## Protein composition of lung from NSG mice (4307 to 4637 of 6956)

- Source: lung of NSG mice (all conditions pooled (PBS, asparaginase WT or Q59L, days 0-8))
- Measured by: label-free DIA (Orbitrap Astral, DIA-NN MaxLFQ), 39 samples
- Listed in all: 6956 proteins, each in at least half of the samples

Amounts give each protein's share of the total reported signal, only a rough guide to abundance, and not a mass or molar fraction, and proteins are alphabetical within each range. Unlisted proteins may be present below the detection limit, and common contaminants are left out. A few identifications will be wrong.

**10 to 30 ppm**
symbol	protein id	protein name
Abca2	P41234	ATP-binding cassette sub-family A member 2
Abcc5	Q9R1X5	ATP-binding cassette sub-family C member 5
Abcg1	Q64343	ATP-binding cassette sub-family G member 1
Abhd10	Q6PE15	Palmitoyl-protein thioesterase ABHD10, mitochondrial
Abhd4	Q8VD66	(Lyso)-N-acylphosphatidylethanolamine lipase
Abi3	Q8BYZ1	ABI gene family member 3
Abraxas2	Q3TCJ1	BRISC complex subunit Abraxas 2
Acacb	E9Q4Z2	Acetyl-CoA carboxylase 2
Acsf3	Q3URE1	Malonate--CoA ligase ACSF3, mitochondrial
Acss3	Q14DH7	Acyl-CoA synthetase short-chain family member 3, mitochondrial
Adcy9	P51830	Adenylate cyclase type 9
Aida	Q8C4Q6	Axin interactor, dorsalization-associated protein
Akap7	Q7TN79	A-kinase anchor protein 7 isoform gamma
Alg14	Q9D081	UDP-N-acetylglucosamine transferase subunit ALG14
Amfr	Q9R049	E3 ubiquitin-protein ligase AMFR
Amt	Q8CFA2	Aminomethyltransferase, mitochondrial
Anapc5	Q8BTZ4	Anaphase-promoting complex subunit 5
Ankhd1	E9PUR0	Ankyrin repeat and KH domain containing 1
Antxr2	Q6DFX2	Anthrax toxin receptor 2
Ap3m2	Q8R2R9	AP-3 complex subunit mu-2
Apba1	B2RUJ5	Amyloid-beta A4 precursor protein-binding family A member 1
Arb2a	Q3TNH5	Cotranscriptional regulator ARB2A
Arhgap18	Q8K0Q5	Rho GTPase-activating protein 18
Arhgap42	B2RQE8	Rho GTPase-activating protein 42
Arhgef40	Q3UPH7	Rho guanine nucleotide exchange factor 40
Arih2	Q9Z1K6	E3 ubiquitin-protein ligase ARIH2
Arrb2	Q91YI4	Beta-arrestin-2
Arvcf	P98203	Splicing regulator ARVCF
Ascc2	Q91WR3	Activating signal cointegrator 1 complex subunit 2
Atad2	Q8CDM1	ATPase family AAA domain-containing protein 2
Atp2c1	Q80XR2	Calcium-transporting ATPase type 2C member 1
Atxn3	Q9CVD2	Ataxin-3
Bak1	O08734	Bcl-2 homologous antagonist/killer
Bcas3	Q8CCN5	BCAS3 microtubule associated cell migration factor
Brd2	Q7JJ13	Bromodomain-containing protein 2
Brd3	Q8K2F0	Bromodomain-containing protein 3
C1s1	Q8CG14	Complement C1s-1 subcomponent
Camsap3	Q80VC9	Calmodulin-regulated spectrin-associated protein 3
Cand2	Q6ZQ73	Cullin-associated NEDD8-dissociated protein 2
Cant1	Q8VCF1	Soluble calcium-activated nucleotidase 1
Card19	Q9D1I2	Caspase recruitment domain-containing protein 19
Ccdc134	Q8C7V8	Coiled-coil domain-containing protein 134
Ccnyl1	D3YUJ3	Cyclin-Y-like protein 1
Cd2bp2	Q9CWK3	CD2 antigen cytoplasmic tail-binding protein 2
Cdc27	A2A6Q5	Cell division cycle protein 27 homolog
Cdc40	Q9DC48	Pre-mRNA-processing factor 17
Cdk6	Q64261	Cyclin-dependent kinase 6
Cdkl5	Q3UTQ8	Cyclin-dependent kinase-like 5
Cdkn2aipnl	Q9D211	CDKN2AIP N-terminal-like protein
Cdkn2c	Q60772	Cyclin-dependent kinase 4 inhibitor C
Cep170b	Q80U49	Centrosomal protein of 170 kDa protein B
Chmp7	Q8R1T1	Charged multivesicular body protein 7
Clic6	Q8BHB9	Chloride intracellular channel protein 6
Cog8	Q9JJA2	Conserved oligomeric Golgi complex subunit 8
Csnk1g3	Q8C4X2	Casein kinase I isoform gamma-3
Ctss	O70370	Cathepsin S
Cuta	Q9CQ89	Protein CutA
Cyth4	Q80YW0	Cytohesin-4
Dapk1	Q80YE7	Death-associated protein kinase 1
Dcun1d5	Q9CXV9	DCN1-like protein 5
Dennd2d	Q91VV4	DENN domain-containing protein 2D
Derpc	P0CG14	Decreased expression in renal and prostate cancer protein
Dhrs13	Q5SS80	Dehydrogenase/reductase SDR family member 13
Dhx16	G3X8X0	Pre-mRNA-splicing factor ATP-dependent RNA helicase DHX16
Dhx30	Q99PU8	ATP-dependent RNA helicase DHX30
Dido1	Q8C9B9	Death-inducer obliterator 1
Dnaaf10	Q8BGF3	Dynein axonemal assembly factor 10
Dph7	Q9CYU6	Diphthine methyltransferase
Dpy30	Q99LT0	Protein dpy-30 homolog
Dsg2	O55111	Desmoglein-2
Dtd2	Q8BHA3	D-aminoacyl-tRNA deacylase 2
Dtymk	P97930	Thymidylate kinase
Dusp23	Q6NT99	Dual specificity protein phosphatase 23
Egflam	Q4VBE4	Pikachurin
Egln1	Q91YE3	Egl nine homolog 1
Ep400	Q8CHI8	E1A-binding protein p400
Epb41l4b	Q9JMC8	Band 4.1-like protein 4B
Erg	P81270	Transcriptional regulator ERG
Ergic3	Q9CQE7	Endoplasmic reticulum-Golgi intermediate compartment protein 3
Ero1b	Q8R2E9	ERO1-like protein beta
Exog	Q8C163	Nuclease EXOG, mitochondrial
Exosc2	Q8VBV3	Exosome complex component RRP4
Fads1	Q920L1	Acyl-CoA (8-3)-desaturase
Fam107b	Q3TGF2	Protein FAM107B
Fam120c	Q8C3F2	Constitutive coactivator of PPAR-gamma-like protein 2
Fbxo3	Q9DC63	F-box only protein 3
Fchsd2	Q3USJ8	F-BAR and double SH3 domains protein 2
Fcsk	Q7TMC8	L-fucose kinase
Fgl2	P12804	Fibroleukin
Fkbp10	Q61576	Peptidyl-prolyl cis-trans isomerase FKBP10
Folh1	O35409	Glutamate carboxypeptidase 2
Frmd4a	Q8BIE6	FERM domain-containing protein 4A
Fry	E9Q8I9	Protein furry homolog
Fut11	Q8BHC9	GDP-fucose protein O-fucosyltransferase 4
Gabarapl1	Q8R3R8	Gamma-aminobutyric acid receptor-associated protein-like 1
Gabarapl2	P60521	Gamma-aminobutyric acid receptor-associated protein-like 2
Galnt1	O08912	Polypeptide N-acetylgalactosaminyltransferase 1
Galnt7	Q80VA0	N-acetylgalactosaminyltransferase 7
Gap43	P06837	Neuromodulin
Gas6	Q61592	Growth arrest-specific protein 6
Gcat	O88986	2-amino-3-ketobutyrate coenzyme A ligase, mitochondrial
Gcc1	Q9D4H2	GRIP and coiled-coil domain-containing protein 1
Gfod1	Q3UHD2	Glucose-fructose oxidoreductase domain-containing protein 1
Ggct	Q9D7X8	Gamma-glutamylcyclotransferase
Gnl2	Q99LH1	Nucleolar GTP-binding protein 2
Gnl3	Q8CI11	Guanine nucleotide-binding protein-like 3
Golm1	Q91XA2	Golgi membrane protein 1
Gpalpp1	Q69ZC8	GPALPP motifs-containing protein 1
Grk6	O70293	G protein-coupled receptor kinase 6
Grsf1	Q8C5Q4	G-rich sequence factor 1
Grtp1	Q9D3N8	Growth hormone-regulated TBC protein 1
Gstm4	Q8R5I6	Glutathione S-transferase Mu 4
Gtf3c5	Q8R2T8	General transcription factor 3C polypeptide 5
Hddc2	Q3SXD3	5'-deoxynucleotidase HDDC2
Hmga2	P52927	High mobility group protein HMGI-C
Hoxa5	P09021	Homeobox protein Hox-A5
Igf2bp2	Q5SF07	Insulin-like growth factor 2 mRNA-binding protein 2
Inpp5f	Q8CDA1	Phosphatidylinositide phosphatase SAC2
Insr	P15208	Insulin receptor
Ints7	Q7TQK1	Integrator complex subunit 7
Ipo11	Q8K2V6	Importin-11
Irf2bp1	Q8R3Y8	Interferon regulatory factor 2-binding protein 1
Irf9	Q61179	Interferon regulatory factor 9
Isg20	Q9JL16	Interferon-stimulated gene 20 kDa protein
Isyna1	Q9JHU9	Inositol-3-phosphate synthase 1
Itih5	Q8BJD1	Inter-alpha-trypsin inhibitor heavy chain H5
Iws1	Q8C1D8	Protein IWS1 homolog
Katnal1	Q8K0T4	Katanin p60 ATPase-containing subunit A-like 1
Kdr	P35918	Vascular endothelial growth factor receptor 2
Kiaa0513	Q8R0A7	Uncharacterized protein KIAA0513
Kif3a	P28741	Kinesin-like protein KIF3A
Kifap3	P70188	Kinesin-associated protein 3
Klc3	Q91W40	Kinesin light chain 3
Kynu	Q9CXF0	Kynureninase
Las1l	A2BE28	Ribosomal biogenesis protein LAS1L
Lpar1	P61793	Lysophosphatidic acid receptor 1
Lrrc20	Q8CI70	Leucine-rich repeat-containing protein 20
Ly75	Q60767	Lymphocyte antigen 75
Lyve1	Q8BHC0	Lymphatic vessel endothelial hyaluronic acid receptor 1
Mamdc2	Q8CG85	MAM domain-containing protein 2
Man1a2	P39098	Mannosyl-oligosaccharide 1,2-alpha-mannosidase IB
Man1b1	A2AJ15	Endoplasmic reticulum mannosyl-oligosaccharide 1,2-alpha-mannosidase
Manba	Q8K2I4	Beta-mannosidase
Map3k11	Q80XI6	Mitogen-activated protein kinase kinase kinase 11
Map6	Q7TSJ2	Microtubule-associated protein 6
Mapk8ip3	Q9ESN9	C-Jun-amino-terminal kinase-interacting protein 3
Matn4	O89029	Matrilin-4
Mcee	Q9D1I5	Methylmalonyl-CoA epimerase, mitochondrial
Mcl1	P97287	Induced myeloid leukemia cell differentiation protein Mcl-1 homolog
Mcur1	Q9CXD6	Mitochondrial calcium uniporter regulator 1
Men1	O88559	Menin
Mfap1a/Mfap1b	C0HKD8	Microfibrillar-associated protein 1A
Mff	Q6PCP5	Mitochondrial fission factor
Mgam	A0A571BF69	Sucrase-isomaltase, intestinal
Micu3	Q9CTY5	Calcium uptake protein 3, mitochondrial
Mios	Q8VE19	GATOR2 complex protein MIOS
Mkrn2	Q9ERV1	E3 ubiquitin-protein ligase makorin-2
Mlf2	Q99KX1	Myeloid leukemia factor 2
Morf4l2	Q9R0Q4	Mortality factor 4-like protein 2
Mrpl44	Q9CY73	Large ribosomal subunit protein mL44
Mrps22	Q9CXW2	Small ribosomal subunit protein mS22
Mrps30	Q9D0G0	Large ribosomal subunit protein mL65
Mtfr1l	Q9CWE0	Mitochondrial fission regulator 1-like
Mtnd4	P03911	NADH-ubiquinone oxidoreductase chain 4
Mtss1	Q8R1S4	Protein MTSS 1
Mybphl	Q5FW53	Myosin-binding protein H-like
Mycbp2	Q7TPH6	E3 ubiquitin-protein ligase MYCBP2
Naa20	P61600	N-alpha-acetyltransferase 20
Nasp	Q99MD9	Nuclear autoantigenic sperm protein
Nbeal2	Q6ZQA0	Neurobeachin-like protein 2
Ndel1	Q9ERR1	Nuclear distribution protein nudE-like 1
Ndst1	Q3UHN9	Bifunctional heparan sulfate N-deacetylase/N-sulfotransferase 1
Ndufaf3	Q9JKL4	NADH dehydrogenase [ubiquinone] 1 alpha subcomplex assembly factor 3
Nfatc1	O88942	Nuclear factor of activated T-cells, cytoplasmic 1
Nfxl1	E9Q8I7	Nuclear transcription factor, X-box binding-like 1
Nhsl2	B1AXH1	NHS-like protein 2
Nifk	Q91VE6	MKI67 FHA domain-interacting nucleolar phosphoprotein
Nradd	Q8CJ26	Death domain-containing membrane protein NRADD
Nubp2	Q9R061	Cytosolic Fe-S cluster assembly factor NUBP2
Nudt19	P11930	Acyl-coenzyme A diphosphatase NUDT19
Nup35	Q8R4R6	Nucleoporin NUP35
Nup37	Q9CWU9	Nucleoporin Nup37
Oas1a	P11928	2'-5'-oligoadenylate synthase 1A
Ocrl	Q6NVF0	Inositol polyphosphate 5-phosphatase OCRL
Odr4	Q4PJX1	Protein odr-4 homolog
Olfml1	Q8BSH2	Olfactomedin-like 1
Osbpl3	Q9DBS9	Oxysterol-binding protein-related protein 3
Osgep	Q8BWU5	tRNA N6-adenosine threonylcarbamoyltransferase
Ovca2	Q9D7E3	Esterase OVCA2
P20040	P20040	H-2 class II histocompatibility antigen, E-Q beta chain
P4ha2	Q60716	Prolyl 4-hydroxylase subunit alpha-2
Paf1	Q8K2T8	RNA polymerase II-associated factor 1 homolog
Pafah2	Q8VDG7	Platelet-activating factor acetylhydrolase 2, cytoplasmic
Pag1	Q3U1F9	Phosphoprotein associated with glycosphingolipid-enriched microdomains 1
Pak1	O88643	Serine/threonine-protein kinase PAK 1
Pals2	Q9JLB0	Protein PALS2
Parp14	Q2EMV9	Protein mono-ADP-ribosyltransferase PARP14
Pctp	P53808	Phosphatidylcholine transfer protein
Pde4dip	Q80YT7	Myomegalin
Pelo	Q80X73	Protein pelota homolog
Pex14	Q9R0A0	Peroxisomal membrane protein PEX14
Pfkfb4	Q6DTY7	6-phosphofructo-2-kinase/fructose-2,6-bisphosphatase 4
Phf12	Q5SPL2	PHD finger protein 12
Phf2	Q9WTU0	Lysine-specific demethylase PHF2
Pik3ca	P42337	Phosphatidylinositol 4,5-bisphosphate 3-kinase catalytic subunit alpha isoform
Plau	P06869	Urokinase-type plasminogen activator
Pld2	P97813	Phospholipase D2
Polr2m	Q6P6I6	DNA-directed RNA polymerase II subunit GRINL1A
Ppp1r9a	Q7TN74	Neurabin-1
Ppp2r2d	Q925E7	Serine/threonine-protein phosphatase 2A 55 kDa regulatory subunit B delta isoform
Ppp2r5c	Q60996	Serine/threonine-protein phosphatase 2A 56 kDa regulatory subunit gamma isoform
Ppt2	O35448	Lysosomal thioesterase PPT2
Ppwd1	Q8CEC6	Peptidylprolyl isomerase domain and WD repeat-containing protein 1
Prex1	Q69ZK0	Phosphatidylinositol 3,4,5-trisphosphate-dependent Rac exchanger 1 protein
Pros1	Q08761	Vitamin K-dependent protein S
Psmg1	Q9JK23	Proteasome assembly chaperone 1
Pten	O08586	Phosphatidylinositol 3,4,5-trisphosphate 3-phosphatase and dual-specificity protein phosphatase PTEN
Ptpn13	Q64512	Tyrosine-protein phosphatase non-receptor type 13
Ptpn14	Q62130	Tyrosine-protein phosphatase non-receptor type 14
Ptprd	Q64487	Receptor-type tyrosine-protein phosphatase delta
Pts	Q9R1Z7	6-pyruvoyl tetrahydrobiopterin synthase
Pus7	Q91VU7	Pseudouridylate synthase 7 homolog
Pxk	Q8BX57	PX domain-containing protein kinase-like protein
Q08AU9	Q08AU9	UPF0450 protein C17orf58 homolog
Q80X32	Q80X32	UPF0461 protein C5orf24 homolog
Rab24	P35290	Ras-related protein Rab-24
Rab29	Q91YQ1	Ras-related protein Rab-7L1
Rab43	Q8CG50	Ras-related protein Rab-43
Ralgapa1	Q6GYP7	Ral GTPase-activating protein subunit alpha-1
Ralgapa2	A3KGS3	Ral GTPase-activating protein subunit alpha-2
Ranbp10	Q6VN19	Ran-binding protein 10
Rasal2	E9PW37	RAS protein activator like 2
Rb1	P13405	Retinoblastoma-associated protein
Rbm5	Q91YE7	RNA-binding protein 5
Rbpms2	Q8VC52	RNA-binding protein with multiple splicing 2
Rc3h1	Q4VGL6	Roquin-1
Rdh13	Q8CEE7	Retinol dehydrogenase 13
Rfc2	Q9WUK4	Replication factor C subunit 2
Rfc5	Q9D0F6	Replication factor C subunit 5
Rft1	Q8C3B8	Man(5)GlcNAc(2)-PP-dolichol translocation protein RFT1
Rfx1	P48377	MHC class II regulatory factor RFX1
Rgs12	Q8CGE9	Regulator of G-protein signaling 12
Rgs18	Q99PG4	Regulator of G-protein signaling 18
Rhbdf2	Q80WQ6	Inactive rhomboid protein 2
Rilpl1	Q9JJC6	RILP-like protein 1
Rnf123	Q5XPI3	E3 ubiquitin-protein ligase RNF123
Rnf181	Q9CY62	E3 ubiquitin-protein ligase RNF181
Rnf20	Q5DTM8	E3 ubiquitin-protein ligase BRE1A
Rnf31	Q924T7	E3 ubiquitin-protein ligase RNF31
Rps6ka5	Q8C050	Ribosomal protein S6 kinase alpha-5
Rps6kb1	Q8BSK8	Ribosomal protein S6 kinase beta-1
Rps6kb2	Q9Z1M4	Ribosomal protein S6 kinase beta-2
Rtn1	Q8K0T0	Reticulon-1
Rufy2	Q8R4C2	RUN and FYVE domain-containing protein 2
Ryr1	E9PZQ0	Ryanodine receptor 1
Sardh	Q99LB7	Sarcosine dehydrogenase, mitochondrial
Scaf11	E9PZM7	SR-related CTD-associated factor 11
Scfd2	Q8BTY8	Sec1 family domain-containing protein 2
Sec14l1	A8Y5H7	SEC14-like protein 1
Sema3g	Q4LFA9	Semaphorin-3G
Septin5	Q9Z2Q6	Septin-5
Slc12a7	Q9WVL3	Solute carrier family 12 member 7
Slc2a1	P17809	Solute carrier family 2, facilitated glucose transporter member 1
Slc30a5	Q8R4H9	Proton-coupled zinc antiporter SLC30A5
Slc38a3	Q9DCP2	Sodium-coupled neutral amino acid transporter 3
Slc39a4	Q78IQ7	Zinc transporter ZIP4
Slc4a4	O88343	Electrogenic sodium bicarbonate cotransporter 1
Slc8a1	P70414	Sodium/calcium exchanger 1
Smpdl3a	P70158	Cyclic GMP-AMP phosphodiesterase SMPDL3A
Snx8	Q8CFD4	Sorting nexin-8
Sos1	Q62245	Son of sevenless homolog 1
Spg21	Q9CQC8	Maspardin
Sphk2	Q9JIA7	Sphingosine kinase 2
Spin1	Q61142	Spindlin-1
Spryd4	Q91WK1	SPRY domain-containing protein 4
Srr	Q9QZX7	Serine racemase
Srrm1	Q52KI8	Serine/arginine repetitive matrix protein 1
Stx17	Q9D0I4	Syntaxin-17
Stxbp5	Q8K400	Syntaxin-binding protein 5
Sumf2	Q8BPG6	Inactive C-alpha-formylglycine-generating enzyme 2
Syne3	Q4FZC9	Nesprin-3
Tatdn1	Q6P8M1	Deoxyribonuclease TATDN1
Tbc1d2	B1AVH7	TBC1 domain family member 2A
Tbc1d4	Q8BYJ6	TBC1 domain family member 4
Tbc1d8b	A3KGB4	TBC1 domain family member 8B
Tbcc	Q8VCN9	Tubulin-specific chaperone C
Tbce	Q8CIV8	Tubulin-specific chaperone E
Tgoln2	Q62314	Trans-Golgi network integral membrane protein 2
Tle3	Q08122	Transducin-like enhancer protein 3
Tmem168	Q91VX9	Transmembrane protein 168
Tmem201	A2A8U2	Transmembrane protein 201
Tmem214	Q8BM55	Transmembrane protein 214
Tmem41a	Q9D8U2	Transmembrane protein 41A
Tmf1	B9EKI3	TATA element modulatory factor
Tmod2	Q9JKK7	Tropomodulin-2
Tnfsf10	P50592	Tumor necrosis factor ligand superfamily member 10
Tra2b	P62996	Transformer-2 protein homolog beta
Trrap	Q80YV3	Transformation/transcription domain-associated protein
Tsc2	Q61037	Tuberin
Ttc7a	Q8BGB2	Tetratricopeptide repeat protein 7A
Tusc3	Q8BTV1	Dolichyl-diphosphooligosaccharide--protein glycosyltransferase subunit TUSC3
Tut7	Q5BLK4	Terminal uridylyltransferase 7
Tyk2	Q9R117	Non-receptor tyrosine-protein kinase TYK2
Tyw5	A2RSX7	tRNA wybutosine-synthesizing protein 5
Ubash3b	Q8BGG7	Ubiquitin-associated and SH3 domain-containing protein B
Ube2a	Q9Z255	Ubiquitin-conjugating enzyme E2 A
Uchl1	Q9R0P9	Ubiquitin carboxyl-terminal hydrolase isozyme L1
Uevld	Q3U1V6	Ubiquitin-conjugating enzyme E2 variant 3
Uggt2	E9Q4X2	UDP-glucose:glycoprotein glucosyltransferase 1
Upf2	A2AT37	Regulator of nonsense transcripts 2
Uprt	B1AVZ0	Uracil phosphoribosyltransferase homolog
Usp19	Q3UJD6	Ubiquitin carboxyl-terminal hydrolase 19
Vav1	P27870	Proto-oncogene vav
Vav3	Q9R0C8	Guanine nucleotide exchange factor VAV3
Vmp1	Q99KU0	Vacuole membrane protein 1
Vnn1	Q9Z0K8	Pantetheinase
Vps53	Q8CCB4	Vacuolar protein sorting-associated protein 53 homolog
Wdr33	Q8K4P0	pre-mRNA 3' end processing protein WDR33
Wdr46	Q9Z0H1	WD repeat-containing protein 46
Wwc1	Q5SXA9	Protein KIBRA
Yipf4	Q8C407	Protein YIPF4
Ylpm1	Q9R0I7	YLP motif-containing protein 1
Ythdf1	P59326	YTH domain-containing family protein 1
Zc2hc1a	Q8BJH1	Zinc finger C2HC domain-containing protein 1A
Zdhhc13	Q9CWU2	Palmitoyltransferase ZDHHC13
Zhx3	Q8C0Q2	Zinc fingers and homeoboxes protein 3
Zmynd11	Q8R5C8	Zinc finger MYND domain-containing protein 11
Zmynd8	A2A484	Zinc finger, MYND-type containing 8
Znf326	O88291	DBIRD complex subunit ZNF326
Zpr1	Q62384	Zinc finger protein ZPR1
Zw10	O54692	Centromere/kinetochore protein zw10 homolog